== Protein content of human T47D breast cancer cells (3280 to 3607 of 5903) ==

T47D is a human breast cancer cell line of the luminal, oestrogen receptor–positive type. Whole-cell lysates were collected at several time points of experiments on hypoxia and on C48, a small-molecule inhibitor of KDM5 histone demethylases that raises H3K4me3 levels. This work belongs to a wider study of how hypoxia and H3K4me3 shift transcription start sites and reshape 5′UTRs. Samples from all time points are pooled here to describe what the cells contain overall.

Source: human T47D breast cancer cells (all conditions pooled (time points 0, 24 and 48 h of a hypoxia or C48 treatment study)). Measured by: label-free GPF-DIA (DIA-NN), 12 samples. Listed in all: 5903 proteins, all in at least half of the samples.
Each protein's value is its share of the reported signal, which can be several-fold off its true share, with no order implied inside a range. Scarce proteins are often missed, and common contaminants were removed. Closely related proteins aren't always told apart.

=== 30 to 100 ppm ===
  Anaphase-promoting complex subunit 4 (ANAPC4)
  Ankyrin repeat domain-containing protein 30B (ANKRD30B)
  AP-1 complex subunit gamma-like 2 (AP1G2)
  Rho guanine nucleotide exchange factor 16 (ARHGEF16)
  Armadillo repeat-containing X-linked protein 3 (ARMCX3)
  Activating signal cointegrator 1 complex subunit 3 (ASCC3)
  BRISC and BRCA1-A complex member 2 (BABAM2)
  Branched-chain alpha-ketoacid dehydrogenase kinase (BCKDK)
  Biogenesis of lysosome-related organelles complex 1 subunit 3 (BLOC1S3)
  Bcl-2/adenovirus E1B 19 kDa-interacting protein 2-like protein (BNIPL)
  Bromodomain-containing protein 4 (BRD4)
  Seipin (BSCL2)
  Protein Njmu-R1 (C17orf75)
  Splicing factor C9orf78 (C9orf78)
  Calcium-binding protein 39-like (CAB39L)
  Caspase-8 (CASP8)
  Core-binding factor subunit beta (CBFB)
  CD82 antigen (CD82)
  Hsp90 co-chaperone Cdc37-like 1 (CDC37L1)
  Centrin-2 (CETN2)
  Serine/threonine-protein kinase Chk1 (CHEK1)
  N-acylneuraminate cytidylyltransferase (CMAS)
  CCR4-NOT transcription complex subunit 9 (CNOT9)
  NADPH-dependent 3-demethoxyubiquinone 3-hydroxylase, mitochondrial (COQ7)
  Transcriptional repressor CTCF (CTCF)
  CTD small phosphatase-like protein 2 (CTDSPL2)
  Diacylglycerol lipase-beta (DAGLB)
  Probable ATP-dependent RNA helicase DDX41 (DDX41)
  ATP-dependent RNA helicase DDX55 (DDX55)
  Sphingolipid delta(4)-desaturase/C4-monooxygenase DES2 (DEGS2)
  Disks large-associated protein 4 (DLGAP4)
  DnaJ homolog subfamily C member 10 (DNAJC10)
  Dipeptidyl peptidase 9 (DPP9)
  Dymeclin (DYM)
  EEF1A lysine methyltransferase 4 (EEF1AKMT4)
  EH domain-binding protein 1-like protein 1 (EHBP1L1)
  Engulfment and cell motility protein 3 (ELMO3)
  Echinoderm microtubule-associated protein-like 3 (EML3)
  Echinoderm microtubule-associated protein-like 4 (EML4)
  Epidermal growth factor receptor kinase substrate 8 (EPS8)
  Protein FAM3C (FAM3C)
  Adrenodoxin, mitochondrial (FDX1)
  Hepatocyte nuclear factor 3-alpha (FOXA1)
  Plasma alpha-L-fucosidase (FUCA2)
  FUN14 domain-containing protein 2 (FUNDC2)
  Glutamate--cysteine ligase catalytic subunit (GCLC)
  Gem-associated protein 6 (GEMIN6)
  DNA replication complex GINS protein PSF3 (GINS3)
  Nucleolar GTP-binding protein 2 (GNL2)
  G patch domain-containing protein 4 (GPATCH4)
  Protein GREB1 (GREB1)
  Genetic suppressor element 1 (GSE1)
  Glutathione S-transferase Mu 2 (GSTM2)
  Glutathione S-transferase omega-1 (GSTO1)
  General transcription factor 3C polypeptide 2 (GTF3C2)
  Guanylate kinase (GUK1)
  5'-deoxynucleotidase HDDC2 (HDDC2)
  HEAT repeat-containing protein 3 (HEATR3)
  Hydroxymethylglutaryl-CoA lyase, mitochondrial (HMGCL)
  3-keto-steroid reductase/17-beta-hydroxysteroid dehydrogenase 7 (HSD17B7)
  Cation-independent mannose-6-phosphate receptor (IGF2R)
  U3 small nucleolar ribonucleoprotein protein IMP4 (IMP4)
  SOSS complex subunit C (INIP)
  Iron-responsive element-binding protein 2 (IREB2)
  Interferon regulatory factor 6 (IRF6)
  E3 ubiquitin-protein ligase Itchy homolog (ITCH)
  Keratinocyte-associated transmembrane protein 2 (KCT2)
  3-ketodihydrosphingosine reductase (KDSR)
  LanC-like protein 2 (LANCL2)
  RNA polymerase-associated protein LEO1 (LEO1)
  Melanoma-associated antigen 1 (MAGEA1)
  Microtubule-associated protein 1S (MAP1S)
  Microtubule-associated protein tau (MAPT)
  NAD-dependent malic enzyme, mitochondrial (ME2)
  Mediator of RNA polymerase II transcription subunit 1 (MED1)
  Mediator of RNA polymerase II transcription subunit 14 (MED14)
  tRNA (guanine-N(7)-)-methyltransferase (METTL1)
  tRNA N(3)-cytidine methyltransferase METTL2B (METTL2B)
  Mitofusin-1 (MFN1)
  Methylated-DNA--protein-cysteine methyltransferase (MGMT)
  E3 ubiquitin-protein ligase makorin-2 (MKRN2)
  Methylthioribose-1-phosphate isomerase (MRI1)
  Small ribosomal subunit protein bS21m (MRPS21)
  Methenyltetrahydrofolate synthase domain-containing protein (MTHFSD)
  Metaxin-3 (MTX3)
  Major vault protein (MVP)
  N-alpha-acetyltransferase 40 (NAA40)
  NAD kinase 2, mitochondrial (NADK2)
  Gamma-soluble NSF attachment protein (NAPG)
  NCK-interacting protein with SH3 domain (NCKIPSD)
  NADH dehydrogenase [ubiquinone] 1 alpha subcomplex assembly factor 4 (NDUFAF4)
  Nectin-2 (NECTIN2)
  Serine/threonine-protein kinase Nek7 (NEK7)
  NFU1 iron-sulfur cluster scaffold homolog, mitochondrial (NFU1)
  Neuroguidin (NGDN)
  Nischarin (NISCH)
  Nucleolar protein 3 (NOL3)
  Nucleolar protein 14 (NOP14)
  E3 SUMO-protein ligase NSE2 (NSMCE2)
  Cytosolic 5'-nucleotidase 3A (NT5C3A)
  Iron-sulfur cluster transfer protein NUBPL (NUBPL)
  NAD-capped RNA hydrolase NUDT12 (NUDT12)
  Deubiquitinase OTUD6B (OTUD6B)
  Mitochondrial import inner membrane translocase subunit TIM16 (PAM16)
  Presenilin-associated rhomboid-like protein, mitochondrial (PARL)
  Peroxisomal membrane protein PEX16 (PEX16)
  PH-interacting protein (PHIP)
  Pleckstrin homology-like domain family B member 1 (PHLDB1)
  E3 SUMO-protein ligase PIAS4 (PIAS4)
  Phosphoinositide 3-kinase regulatory subunit 4 (PIK3R4)
  PITH domain-containing protein 1 (PITHD1)
  Pleckstrin homology domain-containing family F member 1 (PLEKHF1)
  Mismatch repair endonuclease PMS2 (PMS2)
  Patatin-like phospholipase domain-containing protein 2 (PNPLA2)
  Protein O-glucosyltransferase 1 (POGLUT1)
  DNA polymerase alpha catalytic subunit (POLA1)
  Suppressor of SWI4 1 homolog (PPAN)
  Periphilin-1 (PPHLN1)
  Serine/threonine-protein phosphatase 6 regulatory subunit 1 (PPP6R1)
  Proline-rich protein PRCC (PRCC)
  Ras-related protein Rab-4A (RAB4A)
  Ras-related protein Rab-6B (RAB6B)
  Geranylgeranyl transferase type-2 subunit beta (RABGGTB)
  RalA-binding protein 1 (RALBP1)
  Ras GTPase-activating protein 1 (RASA1)
  Retinoblastoma-associated protein (RB1)
  RNA-binding protein 12B (RBM12B)
  Rho-related GTP-binding protein RhoB (RHOB)
  E3 ubiquitin-protein ligase RNF170 (RNF170)
  Ribonuclease P protein subunit p38 (RPP38)
  Ras-related GTP-binding protein A (RRAGA)
  RRP15-like protein (RRP15)
  Remodeling and spacing factor 1 (RSF1)
  Protein S100-A1 (S100A1)
  E3 ubiquitin-protein ligase SHPRH (SHPRH)
  Monocarboxylate transporter 4 (SLC16A3)
  Mitochondrial thiamine pyrophosphate carrier (SLC25A19)
  Protein-lysine N-trimethyltransferase SMYD5 (SMYD5)
  Vacuolar-sorting protein SNF8 (SNF8)
  Kinetochore protein Spc24 (SPC24)
  Kunitz-type protease inhibitor 2 (SPINT2)
  Stanniocalcin-2 (STC2)
  Syntaxin-7 (STX7)
  SUN domain-containing protein 2 (SUN2)
  Polycomb protein SUZ12 (SUZ12)
  Symplekin (SYMPK)
  Synaptotagmin-like protein 1 (SYTL1)
  Transcription initiation factor TFIID subunit 9B (TAF9B)
  TBC1 domain family member 5 (TBC1D5)
  Dimethyladenosine transferase 1, mitochondrial (TFB1M)
  Protein kish-B (TMEM167B)
  TOM1-like protein 2 (TOM1L2)
  EKC/KEOPS complex subunit TP53RK (TP53RK)
  TNF receptor-associated factor 2 (TRAF2)
  Trafficking protein particle complex subunit 6B (TRAPPC6B)
  Thyroid receptor-interacting protein 6 (TRIP6)
  TELO2-interacting protein 1 homolog (TTI1)
  Gamma-tubulin complex component 2 (TUBGCP2)
  Ubiquilin-2 (UBQLN2)
  Uroporphyrinogen decarboxylase (UROD)
  Ubiquitin carboxyl-terminal hydrolase 28 (USP28)
  U3 small nucleolar RNA-associated protein 14 homolog A (UTP14A)
  Vacuolar protein-sorting-associated protein 36 (VPS36)
  Vacuolar protein sorting-associated protein 51 homolog (VPS51)
  Vacuolar protein sorting-associated protein 52 homolog (VPS52)
  WD repeat-containing protein 43 (WDR43)
  WD repeat-containing protein 48 (WDR48)
  WD repeat-containing protein 75 (WDR75)
  5'-3' exoribonuclease 1 (XRN1)
  Zinc finger CCHC domain-containing protein 8 (ZCCHC8)
  Zinc finger HIT domain-containing protein 2 (ZNHIT2)

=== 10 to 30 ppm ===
  Iron-sulfur clusters transporter ABCB7, mitochondrial (ABCB7)
  Peroxisomal succinyl-coenzyme A thioesterase (ACOT4)
  Acetyl-coenzyme A synthetase, cytoplasmic (ACSS2)
  A-kinase anchor protein 1, mitochondrial (AKAP1)
  AKT-interacting protein (AKTIP)
  Dol-P-Man:Man(5)GlcNAc(2)-PP-Dol alpha-1,3-mannosyltransferase (ALG3)
  tRNA endonuclease ANKZF1 (ANKZF1)
  Rho guanine nucleotide exchange factor 12 (ARHGEF12)
  E3 ubiquitin-protein ligase ARIH1 (ARIH1)
  Armadillo repeat-containing protein 6 (ARMC6)
  Activating signal cointegrator 1 complex subunit 2 (ASCC2)
  Autophagy-related protein 2 homolog A (ATG2A)
  ATP synthase peripheral stalk subunit F6, mitochondrial (ATP5PF)
  Serine/threonine-protein kinase ATR (ATR)
  Bcl2-associated agonist of cell death (BAD)
  Peripheral plasma membrane protein CASK (CASK)
  Coiled-coil domain-containing protein 137 (CCDC137)
  CD151 antigen (CD151)
  Ubiquitin-conjugating enzyme E2 R1 (CDC34)
  CDKN2AIP N-terminal-like protein (CDKN2AIPNL)
  Chromodomain-helicase-DNA-binding protein 1-like (CHD1L)
  Charged multivesicular body protein 1b (CHMP1B)
  Charged multivesicular body protein 4a (CHMP4A)
  Charged multivesicular body protein 7 (CHMP7)
  Calcineurin B homologous protein 1 (CHP1)
  Carbohydrate sulfotransferase 14 (CHST14)
  Cytosolic iron-sulfur assembly component 2A (CIAO2A)
  Rootletin (CROCC)
  Cytochrome P450 2S1 (CYP2S1)
  Dynactin subunit 6 (DCTN6)
  DENN domain-containing protein 10 (DENND10)
  DENN domain-containing protein 2D (DENND2D)
  Dehydrogenase/reductase SDR family member 4 (DHRS4)
  Disco-interacting protein 2 homolog B (DIP2B)
  Disks large-associated protein 5 (DLGAP5)
  Distal membrane-arm assembly complex protein 2 (DMAC2)
  Cytoplasmic dynein 2 intermediate chain 2 (DYNC2I2)
  ER membrane protein complex subunit 10 (EMC10)
  Epsin-1 (EPN1)
  Epidermal growth factor receptor substrate 15 (EPS15)
  ELKS/Rab6-interacting/CAST family member 1 (ERC1)
  Endoplasmic reticulum-Golgi intermediate compartment protein 2 (ERGIC2)
  Exonuclease 3'-5' domain-containing protein 2 (EXD2)
  Exocyst complex component 1 (EXOC1)
  Glycosaminoglycan xylosylkinase (FAM20B)
  Protein FAM210A (FAM210A)
  Fanconi anemia group D2 protein (FANCD2)
  F-box only protein 3 (FBXO3)
  Fidgetin-like protein 1 (FIGNL1)
  Formin-binding protein 1-like (FNBP1L)
  FAD-dependent oxidoreductase domain-containing protein 2 (FOXRED2)
  UAP56-interacting factor (FYTTD1)
  GA-binding protein alpha chain (GABPA)
  Glomulin (GLMN)
  N-acetylglucosamine-1-phosphotransferase subunit gamma (GNPTG)
  Golgin subfamily A member 3 (GOLGA3)
  Golgin subfamily A member 5 (GOLGA5)
  Probable E3 ubiquitin-protein ligase HERC1 (HERC1)
  Hexokinase-2 (HK2)
  HLA class I histocompatibility antigen, C alpha chain (HLA-C)
  Protein Hook homolog 3 (HOOK3)
  BLOC-2 complex member HPS6 (HPS6)
  Integrator complex subunit 1 (INTS1)
  Integrator complex subunit 13 (INTS13)
  Integrator complex subunit 5 (INTS5)
  Integrator complex subunit 9 (INTS9)
  Interferon regulatory factor 3 (IRF3)
  Interferon-stimulated 20 kDa exonuclease-like 2 (ISG20L2)
  Integrin alpha-V (ITGAV)
  Integrin beta-5 (ITGB5)
  Junctophilin-1 (JPH1)
  Lysine-specific demethylase 3B (KDM3B)
  Kinesin-like protein KIF13B (KIF13B)
  Kinesin-like protein KIF23 (KIF23)
  Kinesin-like protein KIF2C (KIF2C)
  Small kinetochore-associated protein (KNSTRN)
  Protein KRI1 homolog (KRI1)
  LINE-1 retrotransposable element ORF1 protein (L1RE1)
  La-related protein 4 (LARP4)
  Lipase maturation factor 2 (LMF2)
  Beta-mannosidase (MANBA)
  Malonyl-CoA-acyl carrier protein transacylase, mitochondrial (MCAT)
  Mediator of RNA polymerase II transcription subunit 8 (MED8)
  Molybdate-anion transporter (MFSD5)
  M-phase phosphoprotein 8 (MPHOSPH8)
  Large ribosomal subunit protein bL28m (MRPL28)
  Small ribosomal subunit protein uS5m (MRPS5)
  DNA mismatch repair protein Msh3 (MSH3)
  Unconventional myosin-XIX (MYO19)
  N-alpha-acetyltransferase 35, NatC auxiliary subunit (NAA35)
  Nuclear cap-binding protein subunit 3 (NCBP3)
  Nucleoporin NDC1 (NDC1)
  NADH dehydrogenase [ubiquinone] 1 beta subcomplex subunit 7 (NDUFB7)
  NADH dehydrogenase [ubiquinone] iron-sulfur protein 6, mitochondrial (NDUFS6)
  Nucleolar protein 11 (NOL11)
  Oxysterol-binding protein-related protein 2 (OSBPL2)
  InaD-like protein (PATJ)
  Phenazine biosynthesis-like domain-containing protein (PBLD)
  Polycomb group RING finger protein 2 (PCGF2)
  Pericentriolar material 1 protein (PCM1)
  Programmed cell death protein 2-like (PDCD2L)
  Phosducin-like protein (PDCL)
  Protein disulfide-isomerase A5 (PDIA5)
  3-phosphoinositide-dependent protein kinase 1 (PDPK1)
  Peroxisomal ATPase PEX6 (PEX6)
  Polyhomeotic-like protein 3 (PHC3)
  Histone lysine demethylase PHF8 (PHF8)
  Phosphorylase b kinase regulatory subunit alpha, liver isoform (PHKA2)
  Phosphorylase b kinase regulatory subunit beta (PHKB)
  GPI alpha-1,4-mannosyltransferase I, catalytic subunit (PIGM)
  Phosphatidylinositol 4-phosphate 5-kinase type-1 alpha (PIP5K1A)
  Serine/threonine-protein kinase N1 (PKN1)
  1-phosphatidylinositol 4,5-bisphosphate phosphodiesterase beta-4 (PLCB4)
  DNA-directed RNA polymerase I subunit RPA2 (POLR1B)
  DNA-directed RNA polymerase III subunit RPC6 (POLR3F)
  Serine/threonine-protein phosphatase 2B catalytic subunit beta isoform (PPP3CB)
  Serine/threonine-protein phosphatase 4 regulatory subunit 3B (PPP4R3B)
  Pre-mRNA-splicing factor 38B (PRPF38B)
  Proteasome activator complex subunit 4 (PSME4)
  Pumilio homolog 3 (PUM3)
  Geranylgeranyl transferase type-2 subunit alpha (RABGGTA)
  Rab-like protein 3 (RABL3)
  Ras-related C3 botulinum toxin substrate 3 (RAC3)
  Ran-binding protein 10 (RANBP10)
  Ribosomal biogenesis factor (RBIS)
  RNA-binding protein 26 (RBM26)
  Reticulophagy regulator 2 (RETREG2)
  RNA exonuclease 4 (REXO4)
  Ribonuclease H2 subunit A (RNASEH2A)
  Regulation of nuclear pre-mRNA domain-containing protein 2 (RPRD2)
  Regulatory-associated protein of mTOR (RPTOR)
  Vesicle-trafficking protein SEC22a (SEC22A)
  Stromal membrane-associated protein 2 (SMAP2)
  Sphingomyelin phosphodiesterase 4 (SMPD4)
  Histone-lysine N-methyltransferase SMYD3 (SMYD3)
  SUN domain-containing protein 1 (SUN1)
  ATP-dependent RNA helicase SUPV3L1, mitochondrial (SUPV3L1)
  Transforming acidic coiled-coil-containing protein 3 (TACC3)
  TBC1 domain family member 23 (TBC1D23)
  Trans-Golgi network integral membrane protein 2 (TGOLN2)
  Transmembrane protein 41A (TMEM41A)
  DGAT1/2-independent enzyme synthesizing storage lipids (TMEM68)
  Transportin-3 (TNPO3)
  TOX high mobility group box family member 4 (TOX4)
  E3 ubiquitin-protein ligase TRIP12 (TRIP12)
  Activating signal cointegrator 1 (TRIP4)
  tRNA (guanine(27)-N(2))-dimethyltransferase (TRMT1L)
  tRNA 2'-phosphotransferase 1 (TRPT1)
  Tetratricopeptide repeat protein 4 (TTC4)
  Thioredoxin domain-containing protein 9 (TXNDC9)
  Ubiquitin/ISG15-conjugating enzyme E2 L6 (UBE2L6)
  Ubiquitin-conjugating enzyme E2 S (UBE2S)
  Ubiquitin carboxyl-terminal hydrolase 19 (USP19)
  WASH complex subunit 2A (WASHC2A)
  Integrator complex assembly factor WDR73 (WDR73)
  Zinc finger FYVE domain-containing protein 21 (ZFYVE21)
  Protein zwilch homolog (ZWILCH)